# Drosophila melanogaster Dmel\CG1628 (Uncharacterized protein, isoform B)

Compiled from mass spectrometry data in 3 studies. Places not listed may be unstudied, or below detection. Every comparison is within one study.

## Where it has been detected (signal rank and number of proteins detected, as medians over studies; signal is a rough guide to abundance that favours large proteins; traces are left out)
  prepupa | #4300 of 6900 (1 study)

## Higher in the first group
  POLγ exonuclease-deficient mtDNA mutator vs tamas wild-type control, in fat body of third instar Drosophila melanogaster larvae: 6.4× (n=4)

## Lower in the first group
  P. entomophila infection (16 h) vs uninfected, in dissected guts of adult female Drosophila melanogaster: 2.3× (n=5)